== Arabidopsis thaliana RBL2 (RHOMBOID-like protein 2) [Q9CAN1] ==

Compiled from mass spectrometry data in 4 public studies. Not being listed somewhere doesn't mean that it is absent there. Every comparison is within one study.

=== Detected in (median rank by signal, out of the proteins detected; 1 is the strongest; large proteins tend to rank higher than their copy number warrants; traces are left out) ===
seed  no. 2600 of 7800 (1 study)

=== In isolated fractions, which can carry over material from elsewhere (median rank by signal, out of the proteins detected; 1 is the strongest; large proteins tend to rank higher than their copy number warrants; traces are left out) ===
seed, polysomes  no. 1400 of 6400 (1 study)

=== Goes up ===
Cvi-0 vs Col-0, imbibed seeds, monosomal fraction, in seeds of Arabidopsis thaliana accession Cvi-0 vs seeds of Arabidopsis thaliana accession Col-0: 5.6-fold (n=3)
Cvi-0 vs Col-0, imbibed seeds, polysomal fraction, in seeds of Arabidopsis thaliana accession Cvi-0 vs seeds of Arabidopsis thaliana accession Col-0: 6.8-fold (n=3)

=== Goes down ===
ciaf1-1 mutant vs wild type Col-0, in leaves of mature rosette of Arabidopsis thaliana: 1.3-fold (n=2)
10 mM KNO3 vs 1 mM KNO3, in anac mutant, in roots of 11-day-old Arabidopsis thaliana seedlings: 1.9-fold (n=3)
imbibed (48 h) vs after-ripened seeds, monosomal fraction, in seeds of Arabidopsis thaliana accession Col-0: 5.1-fold (n=3)